**Nova1 – RNA-binding protein Nova-1, Mus musculus**

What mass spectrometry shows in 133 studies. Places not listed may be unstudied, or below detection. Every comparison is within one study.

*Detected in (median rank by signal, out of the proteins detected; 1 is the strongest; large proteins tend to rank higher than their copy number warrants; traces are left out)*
forebrain excitatory neurons; rank 480 of 4700 (1 study)
spinal cord stem cell cultures; rank 680 of 4900 (1 study)
brainstem; rank 780 of 5000 (2 studies, 610 to 940)
embryo head; rank 1000 of 7400 (1 study)
midbrain; rank 890 of 5100 (1 study)
nucleus accumbens; rank 960 of 5400 (1 study)
dentate gyrus granule cell layer; rank 810 of 3700 (1 study)
cerebellum; rank 1200 of 5500 (9 studies, middle half 1000 to 1500)
neural stem cells; rank 1400 of 6500 (2 studies, 1300 to 1400)
lung tumor; rank 1200 of 4400 (1 study)
inhibitory forebrain neurons; rank 1100 of 3800 (1 study)
spinal cord; rank 1100 of 3400 (4 studies, 540 to 1900)
hypothalamus; rank 1300 of 5000 (8 studies, middle half 1200 to 1600)
thalamus; rank 1800 of 8800 (1 study)
ventral tegmental area; rank 1200 of 3200 (1 study)
astrocytes; rank 1800 of 6800 (2 studies, 990 to 2600)
hippocampal CA pyramidal cell layer; rank 1300 of 3800 (1 study)
frontal cortex; rank 1600 of 5400 (2 studies, 1300 to 1900)
cortical neurons (Mus musculus with West Nile virus); rank 1700 of 4800 (1 study)
cerebral cortex; rank 2000 of 6600 (9 studies, middle half 1700 to 2700)
neuroblastoma tumor; rank 2300 of 8200 (2 studies, 1400 to 3200)
cortical neurons; rank 1900 of 5500 (5 studies, 910 to 5600)
neural progenitor cells; rank 1700 of 4300 (2 studies, 1200 to 2300)
brain; rank 2200 of 5700 (32 studies, middle half 1500 to 2600)
cortico-hippocampal neurons; rank 1900 of 3800 (1 study)
striatum; rank 2500 of 6100 (6 studies, 1300 to 3100)
retina; rank 2300 of 5100 (6 studies, 860 to 3500)
cortex; rank 2700 of 6700 (1 study)
neural retina; rank 2600 of 6200 (2 studies, 2600 to 2700)
Neuro-2a cells; rank 2900 of 7200 (2 studies, 1400 to 4300)
hippocampus; rank 2600 of 5100 (22 studies, middle half 2200 to 3100)
subcutaneous white adipose tissue; rank 2900 of 6100 (1 study)
pancreatic islets; rank 3900 of 8500 (2 studies, 2500 to 5400)
CD8+ T cells; rank 3800 of 7700 (1 study)
cortical GFP-negative cells; rank 3000 of 4700 (1 study)
lung; rank 3800 of 7000 (3 studies, 2600 to 5500)
prefrontal cortex; rank 3700 of 6300 (2 studies, 3500 to 4000)
gonadal adipose tissue; rank 3800 of 6400 (1 study)
hippocampal neurons; rank 4400 of 8000 (1 study)
embryonic stem cells; rank 4100 of 6600 (2 studies, 3400 to 4700)
large intestine; rank 4800 of 7300 (1 study)
MIN6 cells; rank 5300 of 8300 (1 study)

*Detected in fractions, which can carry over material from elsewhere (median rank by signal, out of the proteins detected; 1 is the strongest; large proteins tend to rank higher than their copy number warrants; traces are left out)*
brain, nucleus; rank 170 of 3100 (1 study)
cerebral cortex, cytosol; rank 820 of 8200 (1 study)
brain, pericentric heterochromatin; rank 500 of 2800 (1 study)
inferior colliculus, synaptosome-enriched P2 fraction; rank 1000 of 4700 (1 study)
hippocampus, cytosol; rank 1300 of 7800 (1 study)
cerebral cortex, synaptosomes; rank 1600 of 8100 (1 study)
hippocampus, synaptosomes; rank 1900 of 8100 (1 study)

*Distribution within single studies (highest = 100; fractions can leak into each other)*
brain 100, kidney 18, liver 15
cerebellum 100, cerebral cortex 59, hippocampus 45
brain 100, liver 16, kidney 15
brain 100, lung 22, subcutaneous white adipose tissue 18, gonadal adipose tissue 11, down to liver 7
dorsal spinal cord 100, sciatic nerve 7, dorsal root ganglion 6, paw skin 5
fractions of neural stem cells: nucleus 100, whole 45, cytosol 32
tectum 100, cerebellum 88, striatum 41, septum 33, down to hippocampus 16

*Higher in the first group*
cerebellum of adult mice | insulin glargine vs vehicle, in Atm knockout | 1.8x (n=3)
chromatin purified by SPACE from 46C mouse embryonic stem cells | 2i + LIF medium vs serum + LIF medium | 2.3x (n=2)

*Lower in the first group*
microdissected small cell lung cancer tumor areas from formalin-fixed lungs of RPF genetically engineered mice | cisplatin-treated alveolar lesions vs vehicle-treated central lesions | 3.4x (n=3)

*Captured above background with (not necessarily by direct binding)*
RNA-bound peptides from brain cells of 12-week-old wild-type and R6/2 Huntington's disease model mice | UV cross-linked vs non-cross-linked, wild type | 50x (n=5)
RNA-bound peptides from brain cells of 12-week-old wild-type and R6/2 Huntington's disease model mice | UV cross-linked vs non-cross-linked, R6/2 model | 510x (n=5)

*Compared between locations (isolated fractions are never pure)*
Mus musculus | cerebellum vs frontal cortex | 2.8x higher (n=8)
Mus musculus | GFP-positive interneurons vs GFP-negative cells, both from sham mice | 2.7x higher (n=6)
Mus musculus | GFP-positive interneurons vs GFP-negative cells, both sham | 2.7x higher (n=6)
Mus musculus | dentate gyrus granule cells vs CA pyramidal cells | 2.1x higher (n=2)
Mus musculus | dorsal spinal cord vs dorsal root ganglia | 16x higher (n=6)
Mus musculus | cranial vs spinal motor neurons, both untreated at 0 h | 1.9x lower (n=2)
Mus musculus | kidney vs brain | 5.7x lower (n=2)
Mus musculus | kidney vs brain | 6.8x lower (n=2)
Mus musculus | liver vs brain | 6.5x lower (n=2)
Mus musculus | liver vs brain | 6.2x lower (n=2)
mouse neural stem cells | nucleus vs whole cell input | 2.2x higher (n=4)
mouse neural stem cells | nucleus vs cytosol | 3.1x higher (n=4)